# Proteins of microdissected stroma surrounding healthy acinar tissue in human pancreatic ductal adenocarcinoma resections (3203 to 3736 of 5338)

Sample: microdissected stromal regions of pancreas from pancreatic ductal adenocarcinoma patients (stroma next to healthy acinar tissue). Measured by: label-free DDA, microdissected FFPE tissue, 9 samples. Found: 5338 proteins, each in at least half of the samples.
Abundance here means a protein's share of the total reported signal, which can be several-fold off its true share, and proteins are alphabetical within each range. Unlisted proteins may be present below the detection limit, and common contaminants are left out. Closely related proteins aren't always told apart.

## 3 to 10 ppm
symbol	description
AADAC	Arylacetamide deacetylase
ABCB10	ATP-binding cassette sub-family B member 10, mitochondrial
ABO	Histo-blood group ABO system transferase
ABRAXAS2	BRISC complex subunit Abraxas 2
ACAP2	Arf-GAP with coiled-coil, ANK repeat and PH domain-containing protein 2
ACOT7	Cytosolic acyl coenzyme A thioester hydrolase
ACSM3	Acyl-coenzyme A synthetase ACSM3, mitochondrial
ACTL6A	Actin-like protein 6A
ACTR10	Actin-related protein 10
ACTR1B	Beta-centractin
ADA	Adenosine deaminase
ADO	2-aminoethanethiol dioxygenase
ADPGK	ADP-dependent glucokinase
ADRA2A	Alpha-2A adrenergic receptor
AFAP1L2	Actin filament-associated protein 1-like 2
AGFG1	Arf-GAP domain and FG repeat-containing protein 1
AGO2	Protein argonaute-2
AGPAT2	1-acyl-sn-glycerol-3-phosphate acyltransferase beta
AKAP13	A-kinase anchor protein 13
ALDH3B1	Aldehyde dehydrogenase family 3 member B1
ALDH5A1	Succinate-semialdehyde dehydrogenase, mitochondrial
ALDOB	Fructose-bisphosphate aldolase B
ALG9	Alpha-1,2-mannosyltransferase ALG9
ALPG	Alkaline phosphatase, germ cell type
ANO10	Anoctamin-10
ANXA13	Annexin A13
ANXA9	Annexin A9
AP1S1	AP-1 complex subunit sigma-1A
APOC2	Apolipoprotein C-II
ARGLU1	Arginine and glutamate-rich protein 1
ARHGAP25	Rho GTPase-activating protein 25
ARHGAP27	Rho GTPase-activating protein 27
ARHGAP5	Rho GTPase-activating protein 5
ARHGEF10L	Rho guanine nucleotide exchange factor 10-like protein
ARHGEF12	Rho guanine nucleotide exchange factor 12
ARID1A	AT-rich interactive domain-containing protein 1A
ARIH1	E3 ubiquitin-protein ligase ARIH1
ARL2	ADP-ribosylation factor-like protein 2
ARPC5L	Actin-related protein 2/3 complex subunit 5-like protein
ASMTL	Probable bifunctional dTTP/UTP pyrophosphatase/methyltransferase protein
ATL1	Atlastin-1
ATL2	Atlastin-2
ATM	Serine-protein kinase ATM
ATOX1	Copper transport protein ATOX1
ATP1A2	Sodium/potassium-transporting ATPase subunit alpha-2
ATP5IF1	ATPase inhibitor, mitochondrial
ATP5ME	ATP synthase F(0) complex subunit e, mitochondrial
ATP6AP1	V-type proton ATPase subunit S1
ATP8B3	Phospholipid-transporting ATPase IK
ATPAF2	ATP synthase mitochondrial F1 complex assembly factor 2
ATXN10	Ataxin-10
ATXN3	Ataxin-3
AUH	Methylglutaconyl-CoA hydratase, mitochondrial
B3GNT3	N-acetyllactosaminide beta-1,3-N-acetylglucosaminyltransferase 3
BAG2	BAG family molecular chaperone regulator 2
BCAS2	Pre-mRNA-splicing factor SPF27
BCKDK	Branched-chain alpha-ketoacid dehydrogenase kinase
BCL10	B-cell lymphoma/leukemia 10
BCL2L1	Bcl-2-like protein 1
BLOC1S1	Biogenesis of lysosome-related organelles complex 1 subunit 1
BMS1	Ribosome biogenesis protein BMS1 homolog
BPNT2	Golgi-resident adenosine 3',5'-bisphosphate 3'-phosphatase
BRAT1	Integrator complex assembly factor BRAT1
BST2	Bone marrow stromal antigen 2
CALML4	Calmodulin-like protein 4
CAMK1D	Calcium/calmodulin-dependent protein kinase type 1D
CAMP	Cathelicidin antimicrobial peptide
CASP6	Caspase-6
CBR4	3-oxoacyl-[acyl-carrier-protein] reductase
CCN2	CCN family member 2
CCZ1B	Vacuolar fusion protein CCZ1 homolog B
CD99	CD99 antigen
CDH17	Cadherin-17
CDH3	Cadherin-3
CDKN2AIP	CDKN2A-interacting protein
CDKN2C	Cyclin-dependent kinase 4 inhibitor C
CERS2	Ceramide synthase 2
CHMP3	Charged multivesicular body protein 3
CHMP4A	Charged multivesicular body protein 4a
CHP1	Calcineurin B homologous protein 1
CIB1	Calcium and integrin-binding protein 1
CISD1	CDGSH iron-sulfur domain-containing protein 1
CKM	Creatine kinase M-type
CLCC1	Chloride channel CLIC-like protein 1
CLIC3	Chloride intracellular channel protein 3
CLPP	ATP-dependent Clp protease proteolytic subunit, mitochondrial
CMPK2	UMP-CMP kinase 2, mitochondrial
CNOT3	CCR4-NOT transcription complex subunit 3
CNOT9	CCR4-NOT transcription complex subunit 9
CNRIP1	CB1 cannabinoid receptor-interacting protein 1
COA3	Cytochrome c oxidase assembly factor 3 homolog, mitochondrial
COA6	Cytochrome c oxidase assembly factor 6 homolog
COBLL1	Cordon-bleu protein-like 1
COLEC12	Collectin-12
COMMD4	COMM domain-containing protein 4
COPS3	COP9 signalosome complex subunit 3
CPN1	Carboxypeptidase N catalytic chain
CPSF3	Cleavage and polyadenylation specificity factor subunit 3
CPXM1	Probable carboxypeptidase X1
CPZ	Carboxypeptidase Z
CREG1	Protein CREG1
CRTAC1	Cartilage acidic protein 1
CST1	Cystatin-SN
CST6	Cystatin-M
CTH	Cystathionine gamma-lyase
CTSL	Procathepsin L
CUL7	Cullin-7
CWC15	Spliceosome-associated protein CWC15 homolog
CXCL12	Stromal cell-derived factor 1
CYBC1	Cytochrome b-245 chaperone 1
CYP3A5	Cytochrome P450 3A5
D2HGDH	D-2-hydroxyglutarate dehydrogenase, mitochondrial
DAB2IP	Disabled homolog 2-interacting protein
DCAKD	Dephospho-CoA kinase domain-containing protein
DCLK1	Serine/threonine-protein kinase DCLK1
DCTPP1	dCTP pyrophosphatase 1
DDI2	Protein DDI1 homolog 2
DDX54	ATP-dependent RNA helicase DDX54
DENND10	DENN domain-containing protein 10
DERL1	Derlin-1
DHODH	Dihydroorotate dehydrogenase (quinone), mitochondrial
DHX36	ATP-dependent DNA/RNA helicase DHX36
DIAPH2	Protein diaphanous homolog 2
DNAH1	Dynein axonemal heavy chain 1
DNAJA2	DnaJ homolog subfamily A member 2
DNAJB2	DnaJ homolog subfamily B member 2
DNASE2	Deoxyribonuclease-2-alpha
DNM1	Dynamin-1
DOCK6	Dedicator of cytokinesis protein 6
DPY30	Protein dpy-30 homolog
DRAP1	Dr1-associated corepressor
DST	Dystonin
DYNLRB1	Dynein light chain roadblock-type 1
DYSF	Dysferlin
EARS2	Nondiscriminating glutamyl-tRNA synthetase EARS2, mitochondrial
EDEM3	ER degradation-enhancing alpha-mannosidase-like protein 3
EFR3A	Protein EFR3 homolog A
EGLN1	Egl nine homolog 1
EHBP1L1	EH domain-binding protein 1-like protein 1
EIF1AY	Eukaryotic translation initiation factor 1A, Y-chromosomal
EIF2B5	Translation initiation factor eIF2B subunit epsilon
EIF4G3	Eukaryotic translation initiation factor 4 gamma 3
EIPR1	EARP and GARP complex-interacting protein 1
ELF3	ETS-related transcription factor Elf-3
ELMO3	Engulfment and cell motility protein 3
ELMOD2	ELMO domain-containing protein 2
EMILIN2	EMILIN-2
EOGT	EGF domain-specific O-linked N-acetylglucosamine transferase
EPHB4	Ephrin type-B receptor 4
EPM2AIP1	EPM2A-interacting protein 1
ERC1	ELKS/Rab6-interacting/CAST family member 1
ERCC5	DNA excision repair protein ERCC-5
ERGIC3	Endoplasmic reticulum-Golgi intermediate compartment protein 3
ERI3	ERI1 exoribonuclease 3
ETV6	Transcription factor ETV6
EVL	Ena/VASP-like protein
EXOC1	Exocyst complex component 1
EXOSC4	Exosome complex component RRP41
FAM3D	Protein FAM3D
FAM91A1	Protein FAM91A1
FAM98A	Protein FAM98A
FARP2	FERM, ARHGEF and pleckstrin domain-containing protein 2
FBXL8	F-box/LRR-repeat protein 8
FGD4	FYVE, RhoGEF and PH domain-containing protein 4
FGL2	Fibroleukin
FLAD1	FAD synthase
FMNL2	Formin-like protein 2
FMO1	Flavin-containing monooxygenase 1
FNDC3A	Fibronectin type-III domain-containing protein 3A
FOCAD	Focadhesin
FRK	Tyrosine-protein kinase FRK
FRMD8	FERM domain-containing protein 8
FTO	Alpha-ketoglutarate-dependent dioxygenase FTO
G3BP2	Ras GTPase-activating protein-binding protein 2
GALC	Galactocerebrosidase
GBP7	Guanylate-binding protein 7
GDPD3	Lysophospholipase D GDPD3
GGA1	ADP-ribosylation factor-binding protein GGA1
GIMAP1	GTPase IMAP family member 1
GLRX5	Glutaredoxin-related protein 5, mitochondrial
GMFG	Glia maturation factor gamma
GMPR2	GMP reductase 2
GNAO1	Guanine nucleotide-binding protein G(o) subunit alpha
GOLM2	Protein GOLM2
GOLPH3	Golgi phosphoprotein 3
GOLT1B	Vesicle transport protein GOT1B
GOSR1	Golgi SNAP receptor complex member 1
GPC6	Glypican-6
GPD1	Glycerol-3-phosphate dehydrogenase [NAD(+)], cytoplasmic
GRB10	Growth factor receptor-bound protein 10
GRK2	Beta-adrenergic receptor kinase 1
GRN	Progranulin
GTPBP4	GTP-binding protein 4
GUCY1A1	Guanylate cyclase soluble subunit alpha-1
GYS1	Glycogen [starch] synthase, muscle
HABP2	Factor VII-activating protease
HDGFL2	Hepatoma-derived growth factor-related protein 2
HDHD2	Haloacid dehalogenase-like hydrolase domain-containing protein 2
HGD	Homogentisate 1,2-dioxygenase
HIKESHI	Protein Hikeshi
HINT2	Adenosine 5'-monophosphoramidase HINT2
HLA-F	HLA class I histocompatibility antigen, alpha chain F
HMBS	Porphobilinogen deaminase
HNF4A	Hepatocyte nuclear factor 4-alpha
HOOK3	Protein Hook homolog 3
HSPA13	Heat shock 70 kDa protein 13
HSPA6	Heat shock 70 kDa protein 6
HSPB8	Heat shock protein beta-8
ICA1	Islet cell autoantigen 1
IFIT2	Interferon-induced protein with tetratricopeptide repeats 2
IFIT3	Interferon-induced protein with tetratricopeptide repeats 3
IFIT5	Interferon-induced protein with tetratricopeptide repeats 5
IGFBP2	Insulin-like growth factor-binding protein 2
IGHMBP2	DNA-binding protein SMUBP-2
IGHV3-49	Immunoglobulin heavy variable 3-49
IGHV5-51	Immunoglobulin heavy variable 5-51
IGKV1D-33	Immunoglobulin kappa variable 1D-33
ILVBL	2-hydroxyacyl-CoA lyase 2
IPO4	Importin-4
IRAG1	Inositol 1,4,5-triphosphate receptor associated 1
ITCH	E3 ubiquitin-protein ligase Itchy homolog
ITGA5	Integrin alpha-5
ITGB6	Integrin beta-6
ITPRID2	Protein ITPRID2
JAK1	Tyrosine-protein kinase JAK1
JPT1	Jupiter microtubule associated homolog 1
KANK1	KN motif and ankyrin repeat domain-containing protein 1
KCNAB2	Voltage-gated potassium channel subunit beta-2
KDM1A	Lysine-specific histone demethylase 1A
KDM3B	Lysine-specific demethylase 3B
LAMC3	Laminin subunit gamma-3
LARS2	Leucine--tRNA ligase, mitochondrial
LDLR	Low-density lipoprotein receptor
LGMN	Legumain
LIG3	DNA ligase 3
LIPA	Lysosomal acid lipase/cholesteryl ester hydrolase
LPCAT4	Lysophospholipid acyltransferase LPCAT4
LSM14A	Protein LSM14 homolog A
LSM2	U6 snRNA-associated Sm-like protein LSm2
LSM3	U6 snRNA-associated Sm-like protein LSm3
LZTFL1	Leucine zipper transcription factor-like protein 1
MACROD1	ADP-ribose glycohydrolase MACROD1
MAN2C1	Alpha-mannosidase 2C1
MAP3K3	Mitogen-activated protein kinase kinase kinase 3
MAP7D1	MAP7 domain-containing protein 1
MAT1A	S-adenosylmethionine synthase isoform type-1
MBOAT7	Membrane-bound acylglycerophosphatidylinositol O-acyltransferase MBOAT7
MCM5	DNA replication licensing factor MCM5
MCM6	DNA replication licensing factor MCM6
MEAF6	Chromatin modification-related protein MEAF6
MEAK7	MTOR-associated protein MEAK7
MEGF6	Multiple epidermal growth factor-like domains protein 6
MEMO1	Protein MEMO1
MEST	Mesoderm-specific transcript homolog protein
MFF	Mitochondrial fission factor
MGLL	Monoglyceride lipase
MICALL1	MICAL-like protein 1
MICU1	Calcium uptake protein 1, mitochondrial
MINDY1	Ubiquitin carboxyl-terminal hydrolase MINDY-1
MLPH	Melanophilin
MLYCD	Malonyl-CoA decarboxylase, mitochondrial
MMAB	Corrinoid adenosyltransferase MMAB
MMP7	Matrilysin
MMP8	Neutrophil collagenase
MMS19	MMS19 nucleotide excision repair protein homolog
MOSPD2	Motile sperm domain-containing protein 2
MPDU1	Mannose-P-dolichol utilization defect 1 protein
MRI1	Methylthioribose-1-phosphate isomerase
MRPL1	Large ribosomal subunit protein uL1m
MRPL16	Large ribosomal subunit protein uL16m
MRPL17	Large ribosomal subunit protein bL17m
MRPL3	Large ribosomal subunit protein uL3m
MRPL38	Large ribosomal subunit protein mL38
MRPS11	Small ribosomal subunit protein uS11m
MRPS2	Small ribosomal subunit protein uS2m
MRPS26	Small ribosomal subunit protein mS26
MRPS31	Small ribosomal subunit protein mS31
MSH6	DNA mismatch repair protein Msh6
MTM1	Myotubularin
MTOR	Serine/threonine-protein kinase mTOR
MTR	Methionine synthase
MTREX	Exosome RNA helicase MTR4
MUC6	Mucin-6
MYCBP	c-Myc-binding protein
MYH4	Myosin-4
MYO5B	Unconventional myosin-Vb
NAA25	N-alpha-acetyltransferase 25, NatB auxiliary subunit
NAE1	NEDD8-activating enzyme E1 regulatory subunit
NAGLU	Alpha-N-acetylglucosaminidase
NAPG	Gamma-soluble NSF attachment protein
NAT1	Arylamine N-acetyltransferase 1
NCF1B	Putative neutrophil cytosol factor 1B
NCF2	Neutrophil cytosol factor 2
NCOA5	Nuclear receptor coactivator 5
NDRG3	Protein NDRG3
NDUFA12	NADH dehydrogenase [ubiquinone] 1 alpha subcomplex subunit 12
NDUFB11	NADH dehydrogenase [ubiquinone] 1 beta subcomplex subunit 11, mitochondrial
NDUFB7	NADH dehydrogenase [ubiquinone] 1 beta subcomplex subunit 7
NDUFS4	NADH dehydrogenase [ubiquinone] iron-sulfur protein 4, mitochondrial
NDUFV2	NADH dehydrogenase [ubiquinone] flavoprotein 2, mitochondrial
NECTIN2	Nectin-2
NECTIN4	Nectin-4
NFS1	Cysteine desulfurase
NFYC	Nuclear transcription factor Y subunit gamma
NGFR	Tumor necrosis factor receptor superfamily member 16
NHERF2	Na(+)/H(+) exchange regulatory cofactor NHE-RF2
NHLRC2	NHL repeat-containing protein 2
NLRC3	NLR family CARD domain-containing protein 3
NOL11	Nucleolar protein 11
NOLC1	Nucleolar and coiled-body phosphoprotein 1
NPC1	NPC intracellular cholesterol transporter 1
NRDC	Nardilysin
NRM	Nurim
NT5C2	Cytosolic purine 5'-nucleotidase
NT5C3A	Cytosolic 5'-nucleotidase 3A
NT5E	5'-nucleotidase
NUDCD2	NudC domain-containing protein 2
NUDT3	Diphosphoinositol polyphosphate phosphohydrolase 1
NUDT4	Diphosphoinositol polyphosphate phosphohydrolase 2
NUDT9	ADP-ribose pyrophosphatase, mitochondrial
NUP153	Nuclear pore complex protein Nup153
NUP188	Nucleoporin NUP188
NXF1	Nuclear RNA export factor 1
OAS1	2'-5'-oligoadenylate synthase 1
OCLN	Occludin
OGA	Protein O-GlcNAcase
OMD	Osteomodulin
OPTN	Optineurin
OSBPL3	Oxysterol-binding protein-related protein 3
OSBPL9	Oxysterol-binding protein-related protein 9
OSGEP	tRNA N6-adenosine threonylcarbamoyltransferase
OSTC	Oligosaccharyltransferase complex subunit OSTC
OTC	Ornithine transcarbamylase, mitochondrial
OXR1	Oxidation resistance protein 1
P3H4	Endoplasmic reticulum protein SC65
PACSIN1	Protein kinase C and casein kinase substrate in neurons protein 1
PADI1	Protein-arginine deiminase type-1
PADI4	Protein-arginine deiminase type-4
PAK1	Serine/threonine-protein kinase PAK 1
PAK4	Serine/threonine-protein kinase PAK 4
PALS2	Protein PALS2
PANK4	4'-phosphopantetheine phosphatase
PARN	Poly(A)-specific ribonuclease PARN
PBX1	Pre-B-cell leukemia transcription factor 1
PDHA2	Pyruvate dehydrogenase E1 component subunit alpha, testis-specific form, mitochondrial
PDK3	[Pyruvate dehydrogenase (acetyl-transferring)] kinase isozyme 3, mitochondrial
PELO	Protein pelota homolog
PES1	Pescadillo homolog
PEX3	Peroxisomal biogenesis factor 3
PFDN1	Prefoldin subunit 1
PFDN4	Prefoldin subunit 4
PFDN5	Prefoldin subunit 5
PGK2	Phosphoglycerate kinase 2
PHKA2	Phosphorylase b kinase regulatory subunit alpha, liver isoform
PI4K2A	Phosphatidylinositol 4-kinase type 2-alpha
PICK1	PRKCA-binding protein
PIGO	GPI ethanolamine phosphate transferase 3, catalytic subunit
PIP4K2A	Phosphatidylinositol 5-phosphate 4-kinase type-2 alpha
PLAT	Tissue-type plasminogen activator
PLCD1	1-phosphatidylinositol 4,5-bisphosphate phosphodiesterase delta-1
PLEK	Pleckstrin
PLEKHA7	Pleckstrin homology domain-containing family A member 7
PLEKHF1	Pleckstrin homology domain-containing family F member 1
PLEKHS1	Pleckstrin homology domain-containing family S member 1
PLSCR4	Phospholipid scramblase 4
PNO1	RNA-binding protein PNO1
PODXL	Podocalyxin
POFUT1	GDP-fucose protein O-fucosyltransferase 1
POFUT2	GDP-fucose protein O-fucosyltransferase 2
POLDIP3	Polymerase delta-interacting protein 3
POLR1C	DNA-directed RNA polymerases I and III subunit RPAC1
POLR2E	DNA-directed RNA polymerases I, II, and III subunit RPABC1
PPAT	Amidophosphoribosyltransferase
PPIL4	Peptidyl-prolyl cis-trans isomerase-like 4
PPM1B	Protein phosphatase 1B
PPME1	Protein phosphatase methylesterase 1
PPP1CC	Serine/threonine-protein phosphatase PP1-gamma catalytic subunit
PPP1R21	Protein phosphatase 1 regulatory subunit 21
PPP1R8	Nuclear inhibitor of protein phosphatase 1
PPP1R9A	Neurabin-1
PPP2R1B	Serine/threonine-protein phosphatase 2A 65 kDa regulatory subunit A beta isoform
PPP4R1	Serine/threonine-protein phosphatase 4 regulatory subunit 1
PPP4R3A	Serine/threonine-protein phosphatase 4 regulatory subunit 3A
PPP6C	Serine/threonine-protein phosphatase 6 catalytic subunit
PPP6R3	Serine/threonine-protein phosphatase 6 regulatory subunit 3
PRG3	Proteoglycan 3
PRKAR2B	cAMP-dependent protein kinase type II-beta regulatory subunit
PROCR	Endothelial protein C receptor
PRPF38A	Pre-mRNA-splicing factor 38A
PRPF4	U4/U6 small nuclear ribonucleoprotein Prp4
PRUNE2	Protein prune homolog 2
PRXL2A	Peroxiredoxin-like 2A
PSME3IP1	PSME3-interacting protein
PSMG2	Proteasome assembly chaperone 2
PTP4A2	Protein tyrosine phosphatase type IVA 2
PTPN9	Tyrosine-protein phosphatase non-receptor type 9
PXN	Paxillin
QTRT2	Queuine tRNA-ribosyltransferase accessory subunit 2
RAB22A	Ras-related protein Rab-22A
RAB2B	Ras-related protein Rab-2B
RAB33B	Ras-related protein Rab-33B
RAB3GAP1	Rab3 GTPase-activating protein catalytic subunit
RAB4B	Ras-related protein Rab-4B
RALGAPB	Ral GTPase-activating protein subunit beta
RANBP3	Ran-binding protein 3
RARS2	Probable arginine--tRNA ligase, mitochondrial
RASAL1	RasGAP-activating-like protein 1
RASSF4	Ras association domain-containing protein 4
RBM12B	RNA-binding protein 12B
RBM17	Splicing factor 45
RBM27	RNA-binding protein 27
REEP3	Receptor expression-enhancing protein 3
RETREG3	Reticulophagy regulator 3
RETSAT	All-trans-retinol 13,14-reductase
RHOT2	Mitochondrial Rho GTPase 2
RIPK1	Receptor-interacting serine/threonine-protein kinase 1
RMDN1	Regulator of microtubule dynamics protein 1
RNMT	mRNA cap guanine-N(7) methyltransferase
RPRD1A	Regulation of nuclear pre-mRNA domain-containing protein 1A
RPS29	Small ribosomal subunit protein uS14
RPS6KA4	Ribosomal protein S6 kinase alpha-4
RPTOR	Regulatory-associated protein of mTOR
RRS1	Ribosome biogenesis regulatory protein homolog
RUFY2	RUN and FYVE domain-containing protein 2
SAFB2	Scaffold attachment factor B2
SAP18	Histone deacetylase complex subunit SAP18
SARS2	Serine--tRNA ligase, mitochondrial
SCAF8	SR-related and CTD-associated factor 8
SCAMP1	Secretory carrier-associated membrane protein 1
SCO1	Protein SCO1 homolog, mitochondrial
SDCBP	Syntenin-1
SDR16C5	Epidermal retinol dehydrogenase 2
SEC24B	Protein transport protein Sec24B
SELENOM	Selenoprotein M
SERPINB2	Plasminogen activator inhibitor 2
SERPINB7	Serpin B7
SF3B6	Splicing factor 3B subunit 6
SHROOM3	Protein Shroom3
SIAE	Sialate O-acetylesterase
SIN3A	Paired amphipathic helix protein Sin3a
SIRT2	NAD-dependent protein deacetylase sirtuin-2
SLAIN2	SLAIN motif-containing protein 2
SLC12A5	Solute carrier family 12 member 5
SLC27A2	Long-chain fatty acid transport protein 2
SLC27A4	Long-chain fatty acid transport protein 4
SLC33A1	Acetyl-coenzyme A transporter 1
SLC44A1	Choline transporter-like protein 1
SMAP2	Stromal membrane-associated protein 2
SMCHD1	Structural maintenance of chromosomes flexible hinge domain-containing protein 1
SMPD4	Sphingomyelin phosphodiesterase 4
SNAPIN	SNARE-associated protein Snapin
SNF8	Vacuolar-sorting protein SNF8
SNRNP40	U5 small nuclear ribonucleoprotein 40 kDa protein
SNW1	SNW domain-containing protein 1
SNX7	Sorting nexin-7
SNX8	Sorting nexin-8
SON	Protein SON
SPTBN4	Spectrin beta chain, non-erythrocytic 4
SPTLC2	Serine palmitoyltransferase 2
SRPK1	SRSF protein kinase 1
STK10	Serine/threonine-protein kinase 10
STK38	Serine/threonine-protein kinase 38
SULT1B1	Sulfotransferase 1B1
SULT1C2	Sulfotransferase 1C2
SULT1E1	Sulfotransferase 1E1
SULT2B1	Sulfotransferase 2B1
SYAP1	Synapse-associated protein 1
SYMPK	Symplekin
SYNJ2	Synaptojanin-2
TACC1	Transforming acidic coiled-coil-containing protein 1
TACC2	Transforming acidic coiled-coil-containing protein 2
TBC1D10B	TBC1 domain family member 10B
TBC1D24	TBC1 domain family member 24
TBCK	TBC domain-containing protein kinase-like protein
TBL3	Transducin beta-like protein 3
TC2N	Tandem C2 domains nuclear protein
TCN1	Transcobalamin-1
TFF3	Trefoil factor 3
THNSL1	Threonine synthase-like 1
THOC2	THO complex subunit 2
THYN1	Thymocyte nuclear protein 1
TIMMDC1	Complex I assembly factor TIMMDC1, mitochondrial
TMCO1	Calcium load-activated calcium channel
TMEM165	Putative divalent cation/proton antiporter TMEM165
TMEM263	Transmembrane protein 263
TMEM30B	Cell cycle control protein 50B
TMUB1	Transmembrane and ubiquitin-like domain-containing protein 1
TMX2	Thioredoxin-related transmembrane protein 2
TMX3	Protein disulfide-isomerase TMX3
TNIP1	TNFAIP3-interacting protein 1
TNS2	Tensin-2
TOMM5	Mitochondrial import receptor subunit TOM5 homolog
TOR4A	Torsin-4A
TP53RK	EKC/KEOPS complex subunit TP53RK
TPPP3	Tubulin polymerization-promoting protein family member 3
TRA2A	Transformer-2 protein homolog alpha
TRAPPC5	Trafficking protein particle complex subunit 5
TRAPPC9	Trafficking protein particle complex subunit 9
TRIM21	E3 ubiquitin-protein ligase TRIM21
TRIM4	E3 ubiquitin-protein ligase TRIM4
TRMT10C	tRNA methyltransferase 10 homolog C
TSTD1	Thiosulfate:glutathione sulfurtransferase
TTN	Titin
UBE2V2	Ubiquitin-conjugating enzyme E2 variant 2
UBE3A	Ubiquitin-protein ligase E3A
UBL5	Ubiquitin-like protein 5
UBL7	Ubiquitin-like protein 7
UFD1	Ubiquitin recognition factor in ER-associated degradation protein 1
UFM1	Ubiquitin-fold modifier 1
UGT2A3	UDP-glucuronosyltransferase 2A3
UNC13D	Protein unc-13 homolog D
UQCR10	Cytochrome b-c1 complex subunit 9
USP39	Ubiquitin carboxyl-terminal hydrolase 39
USP47	Ubiquitin carboxyl-terminal hydrolase 47
VAMP7	Vesicle-associated membrane protein 7
VKORC1	Vitamin K epoxide reductase complex subunit 1
VKORC1L1	Vitamin K epoxide reductase complex subunit 1-like protein 1
VPS28	Vacuolar protein sorting-associated protein 28 homolog
VPS39	Vam6/Vps39-like protein
VPS51	Vacuolar protein sorting-associated protein 51 homolog
VPS52	Vacuolar protein sorting-associated protein 52 homolog
VWA8	von Willebrand factor A domain-containing protein 8
WBP2	WW domain-binding protein 2
WDR11	WD repeat-containing protein 11
WDR26	WD repeat-containing protein 26
WDR44	WD repeat-containing protein 44
WIPF1	WAS/WASL-interacting protein family member 1
WIPF2	WAS/WASL-interacting protein family member 2
WNK1	Serine/threonine-protein kinase WNK1
YTHDC1	YTH domain-containing protein 1
YTHDC2	3'-5' RNA helicase YTHDC2
YY1	Transcriptional repressor protein YY1
ZFR	Zinc finger RNA-binding protein
ZNFX1	NFX1-type zinc finger-containing protein 1